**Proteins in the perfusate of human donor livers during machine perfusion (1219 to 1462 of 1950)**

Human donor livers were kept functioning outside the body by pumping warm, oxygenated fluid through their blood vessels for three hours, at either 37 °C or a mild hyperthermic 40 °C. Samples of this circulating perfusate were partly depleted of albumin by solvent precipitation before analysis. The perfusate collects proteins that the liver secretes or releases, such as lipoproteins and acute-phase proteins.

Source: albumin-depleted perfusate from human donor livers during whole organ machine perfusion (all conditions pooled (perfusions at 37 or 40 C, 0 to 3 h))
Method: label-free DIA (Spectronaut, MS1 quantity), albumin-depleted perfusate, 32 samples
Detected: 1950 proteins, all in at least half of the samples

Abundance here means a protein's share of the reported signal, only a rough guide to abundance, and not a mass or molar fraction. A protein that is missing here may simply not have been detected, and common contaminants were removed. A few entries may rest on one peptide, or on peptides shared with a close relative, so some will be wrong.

1219. GPX4 (Phospholipid hydroperoxide glutathione peroxidase GPX4) [P36969]: 14 ppm, seen in 23 of 32
1220. GJB3 (Gap junction beta-3 protein) [O75712]: 14 ppm, seen in 25 of 32
1221. TMPO (Lamina-associated polypeptide 2, isoform alpha) [P42166]: 14 ppm, seen in 31 of 32
1222. TNS1 (Tensin-1) [Q9HBL0]: 14 ppm
1223. SNU13 (NHP2-like protein 1) [P55769]: 14 ppm, seen in 27 of 32
1224. PRKACA (cAMP-dependent protein kinase catalytic subunit alpha) [P17612]: 14 ppm, seen in 27 of 32
1225. FAM200C (Protein FAM200C) [Q8IZ13]: 14 ppm, seen in 30 of 32
1226. TNFRSF1A (Tumor necrosis factor receptor superfamily member 1A) [P19438]: 14 ppm
1227. IL6R (Interleukin-6 receptor subunit alpha) [P08887]: 13 ppm, seen in 26 of 32
1228. CYP2E1 (Cytochrome P450 2E1) [P05181]: 13 ppm, seen in 31 of 32
1229. RPL4 (Large ribosomal subunit protein uL4) [P36578]: 13 ppm
1230. NAP1L1 (Nucleosome assembly protein 1-like 1) [P55209]: 13 ppm, seen in 22 of 32
1231. CTSG (Cathepsin G) [P08311]: 13 ppm, seen in 30 of 32
1232. FN3KRP (Ketosamine-3-kinase) [Q9HA64]: 13 ppm, seen in 29 of 32
1233. ME1 (NADP-dependent malic enzyme) [P48163]: 13 ppm, seen in 22 of 32
1234. CARS1 (Cysteine--tRNA ligase, cytoplasmic) [P49589]: 13 ppm, seen in 28 of 32
1235. LIPG (Endothelial lipase) [Q9Y5X9]: 13 ppm, seen in 29 of 32
1236. DUSP23 (Dual specificity protein phosphatase 23) [Q9BVJ7]: 13 ppm, seen in 29 of 32
1237. ZNF678 (Zinc finger protein 678) [Q5SXM1]: 13 ppm, seen in 17 of 32
1238. PRCP (Lysosomal Pro-X carboxypeptidase) [P42785]: 13 ppm, seen in 29 of 32
1239. PUF60 (Poly(U)-binding-splicing factor PUF60) [Q9UHX1]: 13 ppm
1240. UFD1 (Ubiquitin recognition factor in ER-associated degradation protein 1) [Q92890]: 13 ppm, seen in 27 of 32
1241. TIPRL (TIP41-like protein) [O75663]: 13 ppm, seen in 29 of 32
1242. RBM8A (RNA-binding protein 8A) [Q9Y5S9]: 13 ppm
1243. GMPR (GMP reductase 1) [P36959]: 13 ppm, seen in 24 of 32
1244. THRAP3 (Thyroid hormone receptor-associated protein 3) [Q9Y2W1]: 13 ppm, seen in 30 of 32
1245. UMPS (Uridine 5'-monophosphate synthase) [P11172]: 13 ppm, seen in 30 of 32
1246. CFL1 (Cofilin-1) [P23528]: 13 ppm, seen in 28 of 32
1247. GSTM3 (Glutathione S-transferase Mu 3) [P21266]: 13 ppm
1248. WDR45B (WD repeat domain phosphoinositide-interacting protein 3) [Q5MNZ6]: 13 ppm, seen in 25 of 32
1249. PGM3 (Phosphoacetylglucosamine mutase) [O95394]: 13 ppm, seen in 29 of 32
1250. SRPRA (Signal recognition particle receptor subunit alpha) [P08240]: 13 ppm, seen in 29 of 32
1251. CAPRIN1 (Caprin-1) [Q14444]: 13 ppm, seen in 27 of 32
1252. PLA2G7 (Platelet-activating factor acetylhydrolase) [Q13093]: 13 ppm, seen in 30 of 32
1253. COL3A1 (Collagen alpha-1(III) chain) [P02461]: 13 ppm, seen in 30 of 32
1254. GFUS (GDP-L-fucose synthase) [Q13630]: 13 ppm, seen in 23 of 32
1255. ALDOC (Fructose-bisphosphate aldolase C) [P09972]: 13 ppm, seen in 31 of 32
1256. LRBA (Lipopolysaccharide-responsive and beige-like anchor protein) [P50851]: 13 ppm, seen in 27 of 32
1257. CERT1 (Ceramide transfer protein) [Q9Y5P4]: 13 ppm, seen in 29 of 32
1258. VPS13C (Intermembrane lipid transfer protein VPS13C) [Q709C8]: 13 ppm
1259. PSMD7 (26S proteasome non-ATPase regulatory subunit 7) [P51665]: 13 ppm, seen in 24 of 32
1260. SPON1 (Spondin-1) [Q9HCB6]: 13 ppm
1261. GYS2 (Glycogen [starch] synthase, liver) [P54840]: 13 ppm
1262. FERMT2 (Fermitin family homolog 2) [Q96AC1]: 13 ppm, seen in 31 of 32
1263. FABP4 (Fatty acid-binding protein, adipocyte) [P15090]: 13 ppm, seen in 22 of 32
1264. SEPTIN11 (Septin-11) [Q9NVA2]: 12 ppm, seen in 26 of 32
1265. VPS4B (Vacuolar protein sorting-associated protein 4B) [O75351]: 12 ppm, seen in 28 of 32
1266. LRRFIP1 (Leucine-rich repeat flightless-interacting protein 1) [Q32MZ4]: 12 ppm, seen in 29 of 32
1267. USP10 (Ubiquitin carboxyl-terminal hydrolase 10) [Q14694]: 12 ppm, seen in 28 of 32
1268. IGLV3-27 (Immunoglobulin lambda variable 3-27) [P01718]: 12 ppm, seen in 28 of 32
1269. PXDN (Peroxidasin homolog) [Q92626]: 12 ppm
1270. HYOU1 (Hypoxia up-regulated protein 1) [Q9Y4L1]: 12 ppm
1271. PLXNB2 (Plexin-B2) [O15031]: 12 ppm
1272. CLIC1 (Chloride intracellular channel protein 1) [O00299]: 12 ppm, seen in 30 of 32
1273. EGFR (Epidermal growth factor receptor) [P00533]: 12 ppm
1274. ELOB (Elongin-B) [Q15370]: 12 ppm, seen in 30 of 32
1275. BTF3 (Transcription factor BTF3) [P20290]: 12 ppm, seen in 25 of 32
1276. LSR (Lipolysis-stimulated lipoprotein receptor) [Q86X29]: 12 ppm
1277. SP100 (Nuclear autoantigen Sp-100) [P23497]: 12 ppm
1278. HS3ST3B1/HS3ST3A1 (Heparan sulfate glucosamine 3-O-sulfotransferase 3B1) [Q9Y662]: 12 ppm, seen in 30 of 32
1279. PTPRM (Receptor-type tyrosine-protein phosphatase mu) [P28827]: 12 ppm, seen in 31 of 32
1280. AKT1 (RAC-alpha serine/threonine-protein kinase) [P31749]: 12 ppm, seen in 24 of 32
1281. CDC37 (Hsp90 co-chaperone Cdc37) [Q16543]: 12 ppm, seen in 30 of 32
1282. RPL7A (Large ribosomal subunit protein eL8) [P62424]: 12 ppm
1283. BZW1 (eIF5-mimic protein 2) [Q7L1Q6]: 12 ppm, seen in 28 of 32
1284. GMPS (GMP synthase [glutamine-hydrolyzing]) [P49915]: 12 ppm, seen in 21 of 32
1285. TOP1 (DNA topoisomerase 1) [P11387]: 12 ppm
1286. ACTR1B (Beta-centractin) [P42025]: 12 ppm, seen in 23 of 32
1287. FGGY (FGGY carbohydrate kinase domain-containing protein) [Q96C11]: 12 ppm, seen in 29 of 32
1288. SEPHS1 (Selenide, water dikinase 1) [P49903]: 12 ppm, seen in 26 of 32
1289. XYLB (Xylulose kinase) [O75191]: 12 ppm, seen in 19 of 32
1290. GGT3P/GGT1 (Putative glutathione hydrolase 3 proenzyme) [A6NGU5]: 12 ppm
1291. LMNB2 (Lamin-B2) [Q03252]: 12 ppm, seen in 22 of 32
1292. UBE2O ((E3-independent) E2 ubiquitin-conjugating enzyme) [Q9C0C9]: 12 ppm, seen in 27 of 32
1293. EIF2B5 (Translation initiation factor eIF2B subunit epsilon) [Q13144]: 12 ppm, seen in 30 of 32
1294. AP2B1 (AP-2 complex subunit beta) [P63010]: 12 ppm, seen in 24 of 32
1295. NONO (Non-POU domain-containing octamer-binding protein) [Q15233]: 12 ppm, seen in 31 of 32
1296. PGAM1 (Phosphoglycerate mutase 1) [P18669]: 12 ppm, seen in 31 of 32
1297. UBA6 (Ubiquitin-like modifier-activating enzyme 6) [A0AVT1]: 12 ppm, seen in 28 of 32
1298. VPS26B (Vacuolar protein sorting-associated protein 26B) [Q4G0F5]: 12 ppm, seen in 31 of 32
1299. VWA1 (von Willebrand factor A domain-containing protein 1) [Q6PCB0]: 11 ppm, seen in 23 of 32
1300. TJP2 (Tight junction protein 2) [Q9UDY2]: 11 ppm, seen in 31 of 32
1301. RMDN2 (Regulator of microtubule dynamics protein 2) [Q96LZ7]: 11 ppm, seen in 26 of 32
1302. PALM3 (Paralemmin-3) [A6NDB9]: 11 ppm, seen in 27 of 32
1303. FARSB (Phenylalanine--tRNA ligase beta subunit) [Q9NSD9]: 11 ppm, seen in 30 of 32
1304. FAF1 (FAS-associated factor 1) [Q9UNN5]: 11 ppm, seen in 27 of 32
1305. HSPA4L (Heat shock 70 kDa protein 4L) [O95757]: 11 ppm, seen in 30 of 32
1306. EEF1A2 (Elongation factor 1-alpha 2) [Q05639]: 11 ppm, seen in 18 of 32
1307. ENOSF1 (Mitochondrial enolase superfamily member 1) [Q7L5Y1]: 11 ppm, seen in 28 of 32
1308. RPL17 (Large ribosomal subunit protein uL22) [P18621]: 11 ppm, seen in 29 of 32
1309. TBL2 (Transducin beta-like protein 2) [Q9Y4P3]: 11 ppm, seen in 29 of 32
1310. ACIN1 (Apoptotic chromatin condensation inducer in the nucleus) [Q9UKV3]: 11 ppm
1311. YWHAQ (14-3-3 protein theta) [P27348]: 11 ppm, seen in 31 of 32
1312. LSM4 (U6 snRNA-associated Sm-like protein LSm4) [Q9Y4Z0]: 11 ppm, seen in 28 of 32
1313. RPS10 (Small ribosomal subunit protein eS10) [P46783]: 11 ppm, seen in 29 of 32
1314. DPP3 (Dipeptidyl peptidase 3) [Q9NY33]: 11 ppm, seen in 25 of 32
1315. EIF3H (Eukaryotic translation initiation factor 3 subunit H) [O15372]: 11 ppm, seen in 27 of 32
1316. AIMP2 (Aminoacyl tRNA synthase complex-interacting multifunctional protein 2) [Q13155]: 11 ppm, seen in 21 of 32
1317. HEBP2 (Heme-binding protein 2) [Q9Y5Z4]: 11 ppm, seen in 22 of 32
1318. SEC24B (Protein transport protein Sec24B) [O95487]: 11 ppm, seen in 30 of 32
1319. DLG1 (Disks large homolog 1) [Q12959]: 11 ppm, seen in 23 of 32
1320. CCL16 (C-C motif chemokine 16) [O15467]: 11 ppm, seen in 24 of 32
1321. GSTM1 (Glutathione S-transferase Mu 1) [P09488]: 11 ppm, seen in 20 of 32
1322. DAG1 (Dystroglycan 1) [Q14118]: 11 ppm, seen in 31 of 32
1323. AP2M1 (AP-2 complex subunit mu) [Q96CW1]: 11 ppm, seen in 26 of 32
1324. DNAJA2 (DnaJ homolog subfamily A member 2) [O60884]: 11 ppm, seen in 28 of 32
1325. SUGT1 (Protein SGT1 homolog) [Q9Y2Z0]: 11 ppm, seen in 27 of 32
1326. PPIF (Peptidyl-prolyl cis-trans isomerase F, mitochondrial) [P30405]: 11 ppm, seen in 29 of 32
1327. TAT (Tyrosine aminotransferase) [P17735]: 11 ppm, seen in 30 of 32
1328. ARFIP1 (Arfaptin-1) [P53367]: 11 ppm, seen in 22 of 32
1329. ACYP2 (Acylphosphatase-2) [P14621]: 11 ppm, seen in 29 of 32
1330. GPS1 (COP9 signalosome complex subunit 1) [Q13098]: 11 ppm, seen in 27 of 32
1331. MACROD1 (ADP-ribose glycohydrolase MACROD1) [Q9BQ69]: 11 ppm, seen in 24 of 32
1332. IGFBP6 (Insulin-like growth factor-binding protein 6) [P24592]: 11 ppm, seen in 31 of 32
1333. CIAO1 (Probable cytosolic iron-sulfur protein assembly protein CIAO1) [O76071]: 10 ppm, seen in 22 of 32
1334. FBXO22 (F-box only protein 22) [Q8NEZ5]: 10 ppm, seen in 20 of 32
1335. VCAM1 (Vascular cell adhesion protein 1) [P19320]: 10 ppm
1336. SVEP1 (Sushi, von Willebrand factor type A, EGF and pentraxin domain-containing protein 1) [Q4LDE5]: 10 ppm
1337. SEC23IP (SEC23-interacting protein) [Q9Y6Y8]: 10 ppm, seen in 29 of 32
1338. ARF6 (ADP-ribosylation factor 6) [P62330]: 10 ppm, seen in 25 of 32
1339. COL4A2 (Collagen alpha-2(IV) chain) [P08572]: 10 ppm
1340. MET (Hepatocyte growth factor receptor) [P08581]: 10 ppm
1341. B4GALT5 (Beta-1,4-galactosyltransferase 5) [O43286]: 10 ppm, seen in 31 of 32
1342. NAP1L4 (Nucleosome assembly protein 1-like 4) [Q99733]: 10 ppm, seen in 28 of 32
1343. PLIN3 (Perilipin-3) [O60664]: 10 ppm, seen in 22 of 32
1344. DCTN1 (Dynactin subunit 1) [Q14203]: 10 ppm, seen in 29 of 32
1345. SF1 (Splicing factor 1) [Q15637]: 10 ppm, seen in 29 of 32
1346. ARG1 (Arginase-1) [P05089]: 10 ppm, seen in 26 of 32
1347. IGHV3-64 (Immunoglobulin heavy variable 3-64) [A0A075B6Q5]: 10 ppm
1348. UGT2B17/UGT2B15 (UDP-glucuronosyltransferase 2B17) [O75795]: 10 ppm, seen in 20 of 32
1349. PITHD1 (PITH domain-containing protein 1) [Q9GZP4]: 10 ppm, seen in 28 of 32
1350. IGLV3-21 (Immunoglobulin lambda variable 3-21) [P80748]: 10 ppm
1351. DAZAP1 (DAZ-associated protein 1) [Q96EP5]: 10 ppm, seen in 29 of 32
1352. GNAS (Guanine nucleotide-binding protein G(s) subunit alpha isoforms short) [P63092]: 10 ppm
1353. FRZB (Secreted frizzled-related protein 3) [Q92765]: 10 ppm, seen in 26 of 32
1354. TOM1 (Target of Myb1 membrane trafficking protein) [O60784]: 10 ppm, seen in 27 of 32
1355. PDGFRB (Platelet-derived growth factor receptor beta) [P09619]: 10 ppm, seen in 29 of 32
1356. CCT8 (T-complex protein 1 subunit theta) [P50990]: 10 ppm, seen in 26 of 32
1357. LNPK (Endoplasmic reticulum junction formation protein lunapark) [Q9C0E8]: 10 ppm, seen in 31 of 32
1358. SETSIP/SET (Protein SETSIP) [P0DME0]: 10 ppm, seen in 19 of 32
1359. CDV3 (Protein CDV3 homolog) [Q9UKY7]: 10 ppm, seen in 30 of 32
1360. RHOG (Rho-related GTP-binding protein RhoG) [P84095]: 9.9 ppm, seen in 31 of 32
1361. LMO7 (LIM domain only protein 7) [Q8WWI1]: 9.9 ppm, seen in 30 of 32
1362. APBB1IP (Amyloid beta A4 precursor protein-binding family B member 1-interacting protein) [Q7Z5R6]: 9.9 ppm, seen in 28 of 32
1363. AHCYL1 (S-adenosylhomocysteine hydrolase-like protein 1) [O43865]: 9.9 ppm, seen in 27 of 32
1364. DCN (Decorin) [P07585]: 9.9 ppm, seen in 24 of 32
1365. RPS21 (Small ribosomal subunit protein eS21) [P63220]: 9.9 ppm, seen in 24 of 32
1366. UROD (Uroporphyrinogen decarboxylase) [P06132]: 9.9 ppm, seen in 23 of 32
1367. GNPNAT1 (Glucosamine 6-phosphate N-acetyltransferase) [Q96EK6]: 9.8 ppm, seen in 24 of 32
1368. VPS29 (Vacuolar protein sorting-associated protein 29) [Q9UBQ0]: 9.8 ppm, seen in 27 of 32
1369. LPP (Lipoma-preferred partner) [Q93052]: 9.8 ppm
1370. MARS1 (Methionine--tRNA ligase, cytoplasmic) [P56192]: 9.8 ppm, seen in 26 of 32
1371. IQGAP1 (Ras GTPase-activating-like protein IQGAP1) [P46940]: 9.7 ppm
1372. GLA (Alpha-galactosidase A) [P06280]: 9.7 ppm, seen in 29 of 32
1373. IDH2 (Isocitrate dehydrogenase [NADP], mitochondrial) [P48735]: 9.7 ppm
1374. MATN2 (Matrilin-2) [O00339]: 9.7 ppm, seen in 29 of 32
1375. KCTD21 (BTB/POZ domain-containing protein KCTD21) [Q4G0X4]: 9.7 ppm, seen in 28 of 32
1376. ARHGDIB (Rho GDP-dissociation inhibitor 2) [P52566]: 9.6 ppm, seen in 31 of 32
1377. UBAP2L (Ubiquitin-associated protein 2-like) [Q14157]: 9.6 ppm, seen in 31 of 32
1378. PCNA (Proliferating cell nuclear antigen) [P12004]: 9.6 ppm, seen in 26 of 32
1379. FARSA (Phenylalanine--tRNA ligase alpha subunit) [Q9Y285]: 9.6 ppm, seen in 27 of 32
1380. GMPR2 (GMP reductase 2) [Q9P2T1]: 9.5 ppm, seen in 25 of 32
1381. CRIP2 (Cysteine-rich protein 2) [P52943]: 9.5 ppm, seen in 26 of 32
1382. ANKFY1 (Rabankyrin-5) [Q9P2R3]: 9.5 ppm, seen in 31 of 32
1383. PRPSAP1 (Phosphoribosyl pyrophosphate synthase-associated protein 1) [Q14558]: 9.5 ppm, seen in 25 of 32
1384. OARD1 (ADP-ribose glycohydrolase OARD1) [Q9Y530]: 9.4 ppm, seen in 28 of 32
1385. NUDC (Nuclear migration protein nudC) [Q9Y266]: 9.4 ppm, seen in 28 of 32
1386. IL1R2 (Interleukin-1 receptor type 2) [P27930]: 9.4 ppm
1387. ABI3BP (Target of Nesh-SH3) [Q7Z7G0]: 9.3 ppm, seen in 31 of 32
1388. BTF3L4 (Transcription factor BTF3 homolog 4) [Q96K17]: 9.3 ppm, seen in 22 of 32
1389. CMAS (N-acylneuraminate cytidylyltransferase) [Q8NFW8]: 9.3 ppm, seen in 28 of 32
1390. CD2AP (CD2-associated protein) [Q9Y5K6]: 9.3 ppm, seen in 26 of 32
1391. IGF2R (Cation-independent mannose-6-phosphate receptor) [P11717]: 9.3 ppm
1392. HGF (Hepatocyte growth factor) [P14210]: 9.3 ppm, seen in 31 of 32
1393. DDAH1 (N(G),N(G)-dimethylarginine dimethylaminohydrolase 1) [O94760]: 9.2 ppm, seen in 23 of 32
1394. ISOC1 (Isochorismatase domain-containing protein 1) [Q96CN7]: 9.2 ppm, seen in 18 of 32
1395. TIMP4 (Metalloproteinase inhibitor 4) [Q99727]: 9.2 ppm, seen in 25 of 32
1396. HEXB (Beta-hexosaminidase subunit beta) [P07686]: 9.2 ppm, seen in 24 of 32
1397. SIAH2 (E3 ubiquitin-protein ligase SIAH2) [O43255]: 9.2 ppm, seen in 16 of 32
1398. STARD5 (StAR-related lipid transfer protein 5) [Q9NSY2]: 9.2 ppm
1399. HCLS1 (Hematopoietic lineage cell-specific protein) [P14317]: 9.2 ppm, seen in 28 of 32
1400. GLOD4 (Glyoxalase domain-containing protein 4) [Q9HC38]: 9.2 ppm, seen in 27 of 32
1401. CD109 (CD109 antigen) [Q6YHK3]: 9.1 ppm
1402. CCT5 (T-complex protein 1 subunit epsilon) [P48643]: 9.1 ppm, seen in 26 of 32
1403. MYO18A (Unconventional myosin-XVIIIa) [Q92614]: 9.1 ppm, seen in 26 of 32
1404. PAIP1 (Polyadenylate-binding protein-interacting protein 1) [Q9H074]: 9.1 ppm, seen in 28 of 32
1405. TRPC4AP (Short transient receptor potential channel 4-associated protein) [Q8TEL6]: 9.1 ppm, seen in 18 of 32
1406. RPS28 (Small ribosomal subunit protein eS28) [P62857]: 9 ppm, seen in 26 of 32
1407. LMNB1 (Lamin-B1) [P20700]: 8.9 ppm
1408. ACOT13 (Acyl-coenzyme A thioesterase 13) [Q9NPJ3]: 8.9 ppm, seen in 27 of 32
1409. CIAO2A (Cytosolic iron-sulfur assembly component 2A) [Q9H5X1]: 8.9 ppm, seen in 24 of 32
1410. FCGBP (IgGFc-binding protein) [Q9Y6R7]: 8.9 ppm, seen in 29 of 32
1411. RBMX (RNA-binding motif protein, X chromosome) [P38159]: 8.8 ppm, seen in 31 of 32
1412. EEA1 (Early endosome antigen 1) [Q15075]: 8.8 ppm, seen in 20 of 32
1413. RPL9 (Large ribosomal subunit protein uL6) [P32969]: 8.8 ppm, seen in 23 of 32
1414. ADARB1 (Double-stranded RNA-specific editase 1) [P78563]: 8.8 ppm, seen in 26 of 32
1415. ZC3HAV1 (Zinc finger CCCH-type antiviral protein 1) [Q7Z2W4]: 8.8 ppm, seen in 29 of 32
1416. SPARC (SPARC) [P09486]: 8.8 ppm, seen in 31 of 32
1417. CTBP1 (C-terminal-binding protein 1) [Q13363]: 8.8 ppm, seen in 29 of 32
1418. ADSL (Adenylosuccinate lyase) [P30566]: 8.7 ppm, seen in 21 of 32
1419. CD46 (Membrane cofactor protein) [P15529]: 8.7 ppm, seen in 22 of 32
1420. UBA5 (Ubiquitin-like modifier-activating enzyme 5) [Q9GZZ9]: 8.7 ppm, seen in 22 of 32
1421. FAM98B (Protein FAM98B) [Q52LJ0]: 8.7 ppm, seen in 26 of 32
1422. H1-4/H1-3/H1-2 (Histone H1.4) [P10412]: 8.7 ppm, seen in 21 of 32
1423. CPLX4 (Complexin-4) [Q7Z7G2]: 8.7 ppm, seen in 22 of 32
1424. ERFL (ETS domain-containing transcription factor ERF-like) [A0A1W2PQ73]: 8.7 ppm, seen in 29 of 32
1425. NT5DC1 (5'-nucleotidase domain-containing protein 1) [Q5TFE4]: 8.7 ppm, seen in 20 of 32
1426. PPP4R2 (Serine/threonine-protein phosphatase 4 regulatory subunit 2) [Q9NY27]: 8.6 ppm, seen in 19 of 32
1427. TNKS1BP1 (182 kDa tankyrase-1-binding protein) [Q9C0C2]: 8.6 ppm, seen in 29 of 32
1428. IGLV2-14 (Immunoglobulin lambda variable 2-14) [P01704]: 8.6 ppm, seen in 31 of 32
1429. ECM2 (Extracellular matrix protein 2) [O94769]: 8.6 ppm, seen in 31 of 32
1430. RPL23 (Large ribosomal subunit protein uL14) [P62829]: 8.5 ppm, seen in 22 of 32
1431. SULT1B1 (Sulfotransferase 1B1) [O43704]: 8.5 ppm, seen in 23 of 32
1432. HEXA (Beta-hexosaminidase subunit alpha) [P06865]: 8.5 ppm, seen in 27 of 32
1433. PIN1 (Peptidyl-prolyl cis-trans isomerase NIMA-interacting 1) [Q13526]: 8.5 ppm, seen in 28 of 32
1434. LSM2 (U6 snRNA-associated Sm-like protein LSm2) [Q9Y333]: 8.5 ppm, seen in 25 of 32
1435. NSFL1C (NSFL1 cofactor p47) [Q9UNZ2]: 8.4 ppm, seen in 25 of 32
1436. TWF2 (Twinfilin-2) [Q6IBS0]: 8.4 ppm, seen in 30 of 32
1437. TTLL12 (Tubulin--tyrosine ligase-like protein 12) [Q14166]: 8.4 ppm, seen in 23 of 32
1438. UAP1 (UDP-N-acetylhexosamine pyrophosphorylase) [Q16222]: 8.4 ppm, seen in 21 of 32
1439. AFF3 (AF4/FMR2 family member 3) [P51826]: 8.4 ppm, seen in 18 of 32
1440. CYB5R3 (NADH-cytochrome b5 reductase 3) [P00387]: 8.4 ppm, seen in 26 of 32
1441. PCSK6 (Proprotein convertase subtilisin/kexin type 6) [P29122]: 8.4 ppm, seen in 31 of 32
1442. IQGAP2 (Ras GTPase-activating-like protein IQGAP2) [Q13576]: 8.3 ppm, seen in 30 of 32
1443. MCAM (Cell surface glycoprotein MUC18) [P43121]: 8.3 ppm
1444. NAGLU (Alpha-N-acetylglucosaminidase) [P54802]: 8.3 ppm
1445. CRYM (Ketimine reductase mu-crystallin) [Q14894]: 8.3 ppm, seen in 17 of 32
1446. MPI (Mannose-6-phosphate isomerase) [P34949]: 8.2 ppm, seen in 27 of 32
1447. DHRS4 (Dehydrogenase/reductase SDR family member 4) [Q9BTZ2]: 8.2 ppm, seen in 30 of 32
1448. ASPSCR1 (Tether containing UBX domain for GLUT4) [Q9BZE9]: 8.2 ppm, seen in 25 of 32
1449. SRSF1 (Serine/arginine-rich splicing factor 1) [Q07955]: 8.2 ppm, seen in 29 of 32
1450. MTTP (Microsomal triglyceride transfer protein large subunit) [P55157]: 8.2 ppm
1451. HTATIP2 (Protein HTATIP2) [Q9BUP3]: 8.1 ppm, seen in 24 of 32
1452. CTSH (Pro-cathepsin H) [P09668]: 8.1 ppm, seen in 29 of 32
1453. SDC4 (Syndecan-4) [P31431]: 8.1 ppm, seen in 30 of 32
1454. PALM2AKAP2 (PALM2-AKAP2 fusion protein) [Q9Y2D5]: 8.1 ppm, seen in 26 of 32
1455. OXR1 (Oxidation resistance protein 1) [Q8N573]: 8.1 ppm, seen in 26 of 32
1456. GLYAT (Glycine N-acyltransferase) [Q6IB77]: 8.1 ppm, seen in 23 of 32
1457. RPS27 (Small ribosomal subunit protein eS27) [P42677]: 8 ppm, seen in 24 of 32
1458. CAMP (Cathelicidin antimicrobial peptide) [P49913]: 8 ppm, seen in 29 of 32
1459. FNTA (Protein farnesyltransferase/geranylgeranyltransferase type-1 subunit alpha) [P49354]: 8 ppm, seen in 17 of 32
1460. ACOX2 (Peroxisomal acyl-coenzyme A oxidase 2) [Q99424]: 8 ppm, seen in 29 of 32
1461. KRAS (GTPase KRas) [P01116]: 8 ppm, seen in 29 of 32
1462. PAFAH1B1 (Platelet-activating factor acetylhydrolase IB subunit beta) [P43034]: 8 ppm, seen in 27 of 32